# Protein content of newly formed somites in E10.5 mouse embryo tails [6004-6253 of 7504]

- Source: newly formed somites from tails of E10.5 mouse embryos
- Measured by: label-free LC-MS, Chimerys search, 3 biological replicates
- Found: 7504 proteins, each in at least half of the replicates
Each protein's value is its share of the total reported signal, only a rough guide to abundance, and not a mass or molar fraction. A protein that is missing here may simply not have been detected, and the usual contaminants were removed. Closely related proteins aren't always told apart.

gene	accession	name	share (ppm)	detected_in
Id1	Q6GTZ3	Idb1 protein	2.7	3/3
Pcgf1	Q8R023	Polycomb group RING finger protein 1	2.7	3/3
Bcl10	Q9Z0H7	B-cell lymphoma/leukemia 10	2.7	3/3
Vps37a	Q8CHS8	Vacuolar protein sorting-associated protein 37A	2.7	3/3
Abhd14b	E9QN99	Protein ABHD14B	2.7	3/3
Gtf2h3	Q3UZB8	General transcription factor IIH, polypeptide 3	2.7	3/3
Tmem65	Q4VAE3	Transmembrane protein 65	2.7	3/3
Sh3bgrl2	A0A087WS96	SH3 domain-binding glutamic acid-rich-like protein	2.7	3/3
Klhl12	Q8BZM0	Kelch-like protein 12	2.7	3/3
Tmem245	D3YWD3	Transmembrane protein 245	2.7	3/3
Pdss2	Q33DR3	All trans-polyprenyl-diphosphate synthase PDSS2	2.7	3/3
Zbtb8os	Q505B7	Protein archease	2.7	3/3
Mcm8	Q9CWV1	DNA helicase MCM8	2.7	3/3
Rangrf	Q9JIB0	Ran guanine nucleotide release factor	2.7	3/3
Setd1b	Q8CFT2	Histone-lysine N-methyltransferase SETD1B	2.7	3/3
Eef2k	O08796	Eukaryotic elongation factor 2 kinase	2.7	3/3
B9d1	Q9R1S0	B9 domain-containing protein 1	2.7	3/3
Vcpkmt	Q8C436	Protein N-lysine methyltransferase METTL21D	2.7	3/3
Xiap	Q60989	E3 ubiquitin-protein ligase XIAP	2.7	3/3
Acyp2	P56375	Acylphosphatase-2	2.7	3/3
Coa6	Q8BGD8	Cytochrome c oxidase assembly factor 6 homolog	2.7	3/3
Ift46	Q9DB07	Intraflagellar transport protein 46 homolog	2.6	3/3
Zbtb39	Q6PDK0	Zinc finger and BTB domain containing 39	2.6	3/3
Coq3	Q8BMS4	Ubiquinone biosynthesis O-methyltransferase, mitochondrial	2.6	3/3
Rnf168	E9PYW4	E3 ubiquitin-protein ligase RNF168	2.6	3/3
Cmtm4	Q8CJ61	CKLF-like MARVEL transmembrane domain-containing protein 4	2.6	3/3
Specc1	A0A0J9YUR2	Cytospin-B	2.6	3/3
Usp37	A0A0R4J2D0	Ubiquitin carboxyl-terminal hydrolase 37	2.6	3/3
Sox2	Q60I23	SRY-box containing gene 2	2.6	3/3
Prr14l	E9Q7C4	Proline-rich 14-like	2.6	3/3
Myo10	F8VQB6	Unconventional myosin-X	2.6	3/3
Sox3	A2AM37	Transcription factor SOX-3	2.6	3/3
Nqo2	Q9CVF5	Putative uncharacterized protein	2.6	3/3
Prorp	Q8JZY4	Mitochondrial ribonuclease P catalytic subunit	2.6	3/3
Exo1	Q9QZ11	Exonuclease 1	2.6	3/3
Kctd17	E0CYQ0	MCG13350, isoform CRA_b	2.6	3/3
Pomp	Q9CQT5	Proteasome maturation protein	2.6	3/3
Inpp1	P49442	Inositol polyphosphate 1-phosphatase	2.6	3/3
Trpc4ap	Q571F0	MFLJ00177 protein	2.6	3/3
Rxra	P28700	Retinoic acid receptor RXR-alpha	2.6	3/3
Hspa12a	Q8K0U4	Heat shock 70 kDa protein 12A	2.6	3/3
Dmac1	Q9CQ00	Distal membrane-arm assembly complex protein 1	2.6	3/3
Pcbd2	A0A0R4J1R7	Pterin-4-alpha-carbinolamine dehydratase 2	2.6	3/3
Arntl	A0A1B0GS77	Aryl hydrocarbon receptor nuclear translocator-like protein 1	2.6	3/3
Rcbtb1	A0A0R4J025	RCC1 and BTB domain-containing protein 1	2.6	3/3
Baz2b	A2AUY4	Bromodomain adjacent to zinc finger domain protein 2B	2.6	3/3
Itih2	G3X977	Inter-alpha trypsin inhibitor, heavy chain 2	2.6	3/3
Pigu	Q3TAA8	Phosphatidylinositol glycan anchor biosynthesis class U protein	2.6	3/3
Coprs	Q9CQ13	Coordinator of PRMT5 and differentiation stimulator	2.6	3/3
Q9CQ90	Q9CQ90	Uncharacterized protein C9orf85 homolog	2.6	3/3
Agfg2	Q3U2K8	Arf-GAP domain and FG repeat-containing protein 2	2.6	3/3
Upf3b	Q3ULL6	UPF3 regulator of nonsense transcripts homolog B (yeast)	2.6	3/3
Tgfb1	Q3UNK5	Putative uncharacterized protein	2.6	3/3
Cep85	Q8BMK0	Centrosomal protein of 85 kDa	2.6	3/3
Zfp87	Q8K2A4	MCG140700, isoform CRA_c	2.6	3/3
Cdx2	P43241	Homeobox protein CDX-2	2.6	3/3
Hykk	Q5U5V2	Hydroxylysine kinase	2.6	3/3
Rad17	Q3UYY2	Putative uncharacterized protein	2.5	3/3
Anpep	P97449	Aminopeptidase N	2.5	3/3
Slc38a1	Q8K2P7	Sodium-coupled neutral amino acid symporter 1	2.5	3/3
Cfh	E9Q8I0	Complement factor H	2.5	3/3
Itfg1	Q99KW9	T-cell immunomodulatory protein	2.5	3/3
Fam171a2	A2A699	Protein FAM171A2	2.5	3/3
Lrba	E9Q3Y4	Lipopolysaccharide-responsive and beige-like anchor protein	2.5	3/3
Ypel5	P62700	Protein yippee-like 5	2.5	3/3
Rad9a	Q9Z0F6	Cell cycle checkpoint control protein RAD9A	2.5	3/3
Cdc42bpg	Q80UW5	Serine/threonine-protein kinase MRCK gamma	2.5	2/3
Timm17a	Q9Z0V8	Mitochondrial import inner membrane translocase subunit Tim17-A	2.5	3/3
Pip4p1	Q3TWL2	Type 1 phosphatidylinositol 4,5-bisphosphate 4-phosphatase	2.5	3/3
1810009N02Rik	Q9D927	Uncharacterized protein	2.5	3/3
Ttll4	Q80UG8	Tubulin monoglutamylase TTLL4	2.5	3/3
Kbtbd4	Q8R179	Kelch repeat and BTB domain-containing protein 4	2.5	3/3
Wdtc1	Q80ZK9	WD and tetratricopeptide repeats protein 1	2.5	3/3
Gk	Q64516	Glycerol kinase	2.5	3/3
Ttf1	Q62187	Transcription termination factor 1	2.5	3/3
Trim29	Q8R2Q0	Tripartite motif-containing protein 29	2.5	3/3
Pnkd	A0A0R4J1J1	MCG114807, isoform CRA_c	2.5	3/3
Hscb	A0A0R4J0T0	Iron-sulfur cluster co-chaperone protein HscB, mitochondrial	2.5	3/3
Ttl	P38585	Tubulin--tyrosine ligase	2.5	3/3
Osbpl6	Q5DTM2	Oxysterol-binding protein	2.5	3/3
Kdm1b	Q8CIG3	Lysine-specific histone demethylase 1B	2.5	3/3
Gfod2	Q9CYH5	Glucose-fructose oxidoreductase domain-containing protein 2	2.5	3/3
Il17rd	Q8JZL1	Interleukin-17 receptor D	2.5	3/3
Gtpbp10	Q8K013	GTP-binding protein 10	2.5	3/3
Pcnx3	Q8VI59	Pecanex-like protein 3	2.5	3/3
Stard10	Q66JR2	Stard10 protein	2.5	3/3
Tns1	A0A087WQS0	Tensin 1	2.5	3/3
Ormdl2	Q9CQZ0	ORM1-like protein 2	2.5	3/3
Pars2	A8Y5T6	Probable proline--tRNA ligase, mitochondrial	2.5	3/3
Nagk	Q9D997	N-acetyl-D-glucosamine kinase	2.5	3/3
Flywch1	Q8CI03	FLYWCH-type zinc finger-containing protein 1	2.5	3/3
Rnf10	Q3U0W6	Putative uncharacterized protein	2.5	3/3
Lmcd1	Q3TVW6	LIM and cysteine-rich domains 1	2.5	3/3
Ano10	Q8BH79	Anoctamin-10	2.5	3/3
Zfyve1	Q3UT32	Putative uncharacterized protein	2.5	3/3
Chd2	E9PZM4	Chromodomain-helicase-DNA-binding protein 2	2.5	3/3
Serpinb9	O08797	Leukocyte elastase inhibitor	2.5	3/3
Vars2	Q3U2A8	Valine--tRNA ligase, mitochondrial	2.4	3/3
Dsg2	O55111	Desmoglein-2	2.4	3/3
Kctd3	Q8BFX3	BTB/POZ domain-containing protein KCTD3	2.4	3/3
Cic	Q924A2	Protein capicua homolog	2.4	3/3
Mob3a	Q8BSU7	MOB kinase activator 3A	2.4	3/3
Pibf1	E9Q6K3	Progesterone immunomodulatory-binding factor 1	2.4	3/3
Samtor	Q8BXK4	S-adenosylmethionine sensor upstream of mTORC1	2.4	3/3
Bid	P70444	BH3-interacting domain death agonist	2.4	3/3
Ube3b	Q9ES34	Ubiquitin-protein ligase E3B	2.4	3/3
Wdr20	Q3UWE6	MCG14935, isoform CRA_a	2.4	3/3
Fam177a1	Q8BR63	Protein FAM177A1	2.4	3/3
Tmem199	B2RV69	Expressed sequence AI316787	2.4	3/3
Acsl6	Q5F2D0	Putative uncharacterized protein	2.4	3/3
Plekhj1	Q9D240	Pleckstrin homology domain-containing family J member 1	2.4	3/3
Acvr1b	Q61271	Activin receptor type-1B	2.4	3/3
Tmem256	Q5F285	Transmembrane protein 256	2.4	3/3
Spty2d1	Q68FG3	Protein SPT2 homolog	2.4	3/3
Mapk8ip3	K3W4S4	C-Jun-amino-terminal kinase-interacting protein 3	2.4	3/3
Plekhf1	Q3TB82	Pleckstrin homology domain-containing family F member 1	2.4	3/3
Tysnd1	Q9DBA6	Peroxisomal leader peptide-processing protease	2.4	3/3
Shank3	A0A0A0MQD5	SH3 and multiple ankyrin repeat domains protein 3	2.4	3/3
Fam171a1	A2ATK9	Family with sequence similarity 171, member A1	2.4	2/3
Iba57	Q8CAK1	Iron-sulfur cluster assembly factor IBA57, mitochondrial	2.4	3/3
Iqce	Q6PCQ0	IQ domain-containing protein E	2.4	2/3
Aamdc	D3YZD8	Mth938 domain-containing protein	2.4	3/3
Creld1	Q91XD7	Protein disulfide isomerase Creld1	2.4	3/3
Itga2b	B2RPR7	Integrin alpha 2b	2.4	3/3
Zcchc10	Q9CX48	Zinc finger CCHC domain-containing protein 10	2.4	3/3
Ccdc174	A0A0R4J0L8	Coiled-coil domain-containing protein 174	2.4	3/3
U2af1l4	Q8BGJ9	Splicing factor U2AF 26 kDa subunit	2.4	3/3
Aen	Q9CZI9	Apoptosis-enhancing nuclease	2.4	3/3
Slc9a6	A1L3P4	Sodium/hydrogen exchanger 6	2.4	3/3
Ngrn	Q99KS2	Neugrin	2.4	3/3
Csl	Q80X68	Citrate synthase	2.4	2/3
Tor2a	Q8R1J9	Torsin-2A	2.4	3/3
Chsy1	Q6ZQ11	Chondroitin sulfate synthase 1	2.4	3/3
Fam76b	Q80XP8	Protein FAM76B	2.4	3/3
Septin4	P28661	Septin-4	2.4	3/3
Tubgcp6	G5E8P0	Gamma-tubulin complex component 6	2.4	3/3
Crybg3	Q80W49	Beta/gamma crystallin domain-containing protein 3	2.4	3/3
Rmc1	Q3U4H5	Putative uncharacterized protein	2.4	3/3
Glrx	Q3U6L3	Glutaredoxin, isoform CRA_a	2.4	3/3
Bbx	Q8VBW5	HMG box transcription factor BBX	2.4	3/3
Nudt19	P11930	Acyl-coenzyme A diphosphatase NUDT19	2.4	3/3
Ncf2	O70145	Neutrophil cytosol factor 2	2.4	3/3
Snx24	Q9CRB0	Sorting nexin-24	2.4	3/3
Capn6	O35646	Calpain-6	2.4	3/3
Fam117b	Q3U3E2	Protein FAM117B	2.4	3/3
Terf1	P70371	Telomeric repeat-binding factor 1	2.4	3/3
Cep68	Q8C0D9	Centrosomal protein of 68 kDa	2.4	3/3
Abhd6	Q8R2Y0	Monoacylglycerol lipase ABHD6	2.4	3/3
Dcaf11	Q91VU6	DDB1- and CUL4-associated factor 11	2.4	3/3
Med21	Q9CQ39	Mediator of RNA polymerase II transcription subunit 21	2.4	3/3
Tmem186	Q9CR76	Transmembrane protein 186	2.4	3/3
Tubb1	A2AQ07	Tubulin beta-1 chain	2.4	3/3
Lyrm2	Q8R033	LYR motif-containing protein 2	2.3	3/3
Cdc42ep1	A0A0R4J0S1	Cdc42 effector protein 1	2.3	3/3
Ap3s2	Q8BNE3	Putative uncharacterized protein	2.3	3/3
Sdhaf1	Q3U276	Succinate dehydrogenase assembly factor 1, mitochondrial	2.3	3/3
Bet1	O35623	BET1 homolog	2.3	3/3
Ccdc71l	E9Q4T4	Coiled-coil domain-containing 71-like	2.3	3/3
Tex9	Q9D845	Testis-expressed protein 9	2.3	3/3
Zbtb33	A2A3Z3	Zinc finger and BTB domain containing 33	2.3	3/3
Dus2	Q14A90	Dihydrouridine synthase 2-like (SMM1, S. cerevisiae)	2.3	3/3
Mmadhc	Q99LS1	Cobalamin trafficking protein CblD	2.3	3/3
Tgoln1	Q4FJY3	Tgoln1 protein	2.3	3/3
Camk4	P08414	Calcium/calmodulin-dependent protein kinase type IV	2.3	3/3
Ptprj	E9Q4S7	Receptor-type tyrosine-protein phosphatase eta	2.3	3/3
Cd40	P27512	Tumor necrosis factor receptor superfamily member 5	2.3	3/3
Znf277	E9Q6D6	Zinc finger protein 277	2.3	3/3
1110065P20Rik	V9GXF1	RIKEN cDNA 1110065P20 gene	2.3	3/3
Q9D8S2	Q9D8S2	AP complex subunit beta	2.3	3/3
Alcam	Q61490	CD166 antigen	2.3	3/3
Bnip3l	Q3TEW0	Putative uncharacterized protein	2.3	3/3
Tyw5	A2RSX7	tRNA wybutosine-synthesizing protein 5	2.3	3/3
Med7	Q9CZB6	Mediator of RNA polymerase II transcription subunit 7	2.3	3/3
Klhl26	Q8BGY4	Kelch-like protein 26	2.3	3/3
Fabp3-ps1	A0A140T8V1	Uncharacterized protein	2.3	3/3
Tmbim6	Q9D2C7	Bax inhibitor 1	2.3	3/3
Emc6	Q9CQW0	ER membrane protein complex subunit 6	2.3	3/3
Sh3rf1	Q69ZI1	E3 ubiquitin-protein ligase SH3RF1	2.3	3/3
Rtkn	Q8C6B2	Rhotekin	2.3	3/3
Sorl1	O88307	Sortilin-related receptor	2.3	3/3
Rabgap1l	A6H6A9	Rab GTPase-activating protein 1-like	2.3	3/3
Tst	P52196	Thiosulfate sulfurtransferase	2.3	3/3
Nbea	Q9EPN1	Neurobeachin	2.3	3/3
Cenpc	P49452	Centromere protein C	2.3	3/3
Fat3	Q8BNA6	Protocadherin Fat 3	2.3	3/3
Fam210b	Q3UFK7	Putative uncharacterized protein	2.2	3/3
Mettl17	E9Q7K9	Methyltransferase-like protein 17, mitochondrial	2.2	3/3
Tom1l1	Q7TNI6	Jerry protein	2.2	3/3
Zfp703	F6M3K1	Zeppo1	2.2	3/3
Mafb	P54841	Transcription factor MafB	2.2	3/3
Spg11	Q3UHA3	Spatacsin	2.2	3/3
Chka	O54804	Choline kinase alpha	2.2	3/3
Ndufaf6	A2AIL4	NADH dehydrogenase (ubiquinone) complex I, assembly factor 6	2.2	3/3
Daam1	Q6ZQ74	MKIAA0666 protein	2.2	3/3
Zbed3	Q3TSB2	Putative uncharacterized protein	2.2	3/3
Stard5	Q9EPQ7	StAR-related lipid transfer protein 5	2.2	3/3
Nectin1	Q9JKF6	Nectin-1	2.2	3/3
Plekhg2	D3Z5N8	Pleckstrin homology domain-containing family G member 2	2.2	3/3
Mex3c	Q05A36	RNA-binding E3 ubiquitin-protein ligase MEX3C	2.2	3/3
Prmt6	Q6NZB1	Protein arginine N-methyltransferase 6	2.2	3/3
Sox5	B2KFM9	SRY-box containing gene 5, isoform CRA_b	2.2	3/3
8030462N17Rik	Q0VAW6	RIKEN cDNA 8030462N17 gene	2.2	3/3
Tppp3	Q9CRB6	Tubulin polymerization-promoting protein family member 3	2.2	3/3
Synrg	V9GX40	Synergin gamma	2.2	3/3
Ankrd11	E9Q4F8	Ankyrin repeat domain-containing protein 11	2.2	3/3
Timmdc1	Q8BUY5	Complex I assembly factor TIMMDC1, mitochondrial	2.2	3/3
Rab3a	P63011	Ras-related protein Rab-3A	2.2	3/3
Rapgef2	A0A0A6YWG7	Rap guanine nucleotide exchange factor 2	2.2	3/3
F2	Q3TJ94	Prothrombin	2.2	3/3
Cdh6	P97326	Cadherin-6	2.2	3/3
Trim16	Q5SVT2	Tripartite motif-containing protein 16	2.2	3/3
Flad1	Q8R123	FAD synthase	2.2	3/3
Fam111a	Q3UQF7	Putative uncharacterized protein	2.2	3/3
Mtmr12	Q80TA6	Myotubularin-related protein 12	2.2	3/3
Mapda	Q80SY6	N6-Methyl-AMP deaminase	2.2	3/3
Mgme1	Q9CXC3	Mitochondrial genome maintenance exonuclease 1	2.2	3/3
Coq8b	E9QLB8	Atypical kinase COQ8B, mitochondrial	2.2	3/3
Cry1	P97784	Cryptochrome-1	2.2	3/3
Itgb3bp	Q9CQ82	Centromere protein R	2.2	3/3
Sirt5	Q8K2C6	NAD-dependent protein deacylase sirtuin-5, mitochondrial	2.2	3/3
Gid4	Q9CPY6	Glucose-induced degradation protein 4 homolog	2.2	3/3
Fanca	B2RWU3	Fanconi anemia, complementation group A	2.2	3/3
Ndrg1	B7ZWC0	N-myc downstream regulated gene 1	2.2	3/3
Slc38a10	J3QNE8	Putative sodium-coupled neutral amino acid transporter 10	2.2	3/3
Erich1	E9PY43	Glutamate-rich 1	2.2	3/3
Icam1	P13597	Intercellular adhesion molecule 1	2.2	3/3
Kgd4	Q9CQX8	Alpha-ketoglutarate dehydrogenase component 4	2.2	3/3
Zdhhc3	Q8R173	Palmitoyltransferase ZDHHC3	2.2	3/3
Cspp1	B2RX88	Centrosome and spindle pole associated protein 1	2.2	3/3
Atg2a	Q6P4T0	Autophagy-related protein 2 homolog A	2.2	3/3
Serhl	Q3U3G8	Putative uncharacterized protein	2.2	3/3
Lbh	Q9CX60	Protein LBH	2.2	3/3
Zcchc4	Q8BKW4	rRNA N(6)-adenosine-methyltransferase ZCCHC4	2.2	3/3
Ndor1	A2AI05	NADPH-dependent diflavin oxidoreductase 1	2.1	3/3
Atrn	B9EIU3	Attractin	2.1	3/3
Wrap53	Q8VC51	Telomerase Cajal body protein 1	2.1	3/3
Pagr1a	Q99L02	PAXIP1-associated glutamate-rich protein 1A	2.1	3/3
Chml	A0A0R4J1A1	Choroideremia-like	2.1	3/3
Mug1	P28665	Murinoglobulin-1	2.1	3/3
Tpst1	Q4FK50	Protein-tyrosine sulfotransferase 1, isoform CRA_a	2.1	3/3
Ap1ar	E9PYF7	AP1AR	2.1	3/3
Gamt	O35969	Guanidinoacetate N-methyltransferase	2.1	3/3
Zdhhc17	Q80TN5	Palmitoyltransferase ZDHHC17	2.1	3/3
Ccnyl1	D3YUJ3	Cyclin-Y-like protein 1	2.1	3/3
Gas8	Q49MD7	Growth arrest specific 8	2.1	3/3
Opa3	Q505D7	Optic atrophy 3 protein homolog	2.1	2/3
Ercc5	E9QM61	DNA repair protein-complementing XP-G cells homolog	2.1	3/3
Eps8	Q3U2Z5	Putative uncharacterized protein	2.1	3/3
Pex7	P97865	Peroxisomal targeting signal 2 receptor	2.1	3/3
Ube2b	P63147	Ubiquitin-conjugating enzyme E2 B	2.1	3/3